**Pseudomonas aeruginosa PA0902, Low specificity L-threonine aldolase [G3XD13]**

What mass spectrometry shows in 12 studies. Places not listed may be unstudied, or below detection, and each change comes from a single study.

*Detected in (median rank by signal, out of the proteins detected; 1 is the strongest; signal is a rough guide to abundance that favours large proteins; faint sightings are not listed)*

cultured cells (Pseudomonas aeruginosa with Pseudomonas phage WCHPA-P1)	#470 of 3400 (1 study)
cultured cells (Pseudomonas aeruginosa with Pseudomonas phage phiKZ)	#760 of 3000 (2 studies, 600 to 920)
cultured cells	#860 of 2800 (9 studies, middle half 640 to 1100)
intracellular in epithelial cells (Pseudomonas aeruginosa with Homo sapiens)	#2500 of 4200 (1 study)

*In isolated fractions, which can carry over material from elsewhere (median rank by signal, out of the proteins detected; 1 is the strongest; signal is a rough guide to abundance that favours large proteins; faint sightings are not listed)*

cultured cells, extracellular vesicles	#440 of 1800 (1 study)

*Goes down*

Pseudomonas aeruginosa clinical isolate LESB58 grown in cation-adjusted Mueller-Hinton broth; carbenicillin (4 h) vs untreated 4 h control: 1.5-fold (n=4)